Title: ywjG, Uncharacterized protein YwjG in Bacillus subtilis

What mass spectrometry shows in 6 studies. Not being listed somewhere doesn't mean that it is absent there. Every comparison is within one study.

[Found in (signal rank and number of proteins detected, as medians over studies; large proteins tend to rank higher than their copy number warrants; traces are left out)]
spores and germinating cells; rank 960 of 1500 (1 study)
cultured cells; rank 1100 of 1800 (4 studies, 810 to 1200)
pellicle biofilm; rank 1400 of 2500 (1 study)